Title: Chlorocebus sabaeus ARL2 – ADP ribosylation factor like GTPase 2

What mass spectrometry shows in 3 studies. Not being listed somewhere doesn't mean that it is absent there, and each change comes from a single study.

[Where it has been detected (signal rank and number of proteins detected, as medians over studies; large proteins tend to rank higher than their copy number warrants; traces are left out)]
* Vero E6 cells  rank 1600 of 6100 (1 study)
* Vero E6 cells (Chlorocebus sabaeus with Severe acute respiratory syndrome coronavirus 2)  rank 1700 of 5300 (2 studies, 1500 to 1900)
* COS-7 cells  rank 3700 of 7900 (1 study)